**Mus musculus Sgms1 – Phosphatidylcholine:ceramide cholinephosphotransferase 1**

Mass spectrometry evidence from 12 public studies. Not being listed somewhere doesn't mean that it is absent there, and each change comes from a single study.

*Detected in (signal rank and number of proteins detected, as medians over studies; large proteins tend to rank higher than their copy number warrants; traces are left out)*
Hepa 1-6 cells: #2000 of 6100 (2 studies, 610 to 3400)
immortalized bone marrow-derived macrophages: #3000 of 4400 (1 study)
hepatoma cells: #5500 of 8600 (1 study)
lung: #5800 of 9100 (3 studies, 4700 to 6200)
IMG microglial cells: #5700 of 8300 (1 study)
embryonic fibroblasts: #6200 of 8800 (1 study)

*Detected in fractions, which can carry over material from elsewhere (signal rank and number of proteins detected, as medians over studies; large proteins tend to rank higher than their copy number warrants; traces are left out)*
bone marrow, membranes: #2000 of 8500 (1 study)

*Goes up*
immortalized adult-derived mouse microglial (IMG) cells | interleukin-4 (24 h) vs untreated, in wild type cells | 1.8× (n=3)
isolated glomeruli of mice | anti-THSD7A IgG vs control IgG, in wild-type mice | 1.5× (n=7)

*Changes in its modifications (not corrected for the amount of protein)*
Y12 phosphotyrosine (Q8VCQ6): mouse NMuMG mammary epithelial cells stably expressing the indicated construct | Fgfr2 lacking exon 18 vs full-length Fgfr2 | 4.4× lower (n=3)